== Danio rerio cyp7b1 (cytochrome P450, family 7, subfamily C, polypeptide 1) ==

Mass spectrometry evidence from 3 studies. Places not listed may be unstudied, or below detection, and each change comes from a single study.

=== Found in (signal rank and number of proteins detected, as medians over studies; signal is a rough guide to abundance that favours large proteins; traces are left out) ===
liver: no. 2400 of 5200 (1 study)
atrium: no. 2800 of 5300 (1 study)
ventricle: no. 2900 of 5000 (1 study)
embryo: no. 4800 of 7700 (1 study)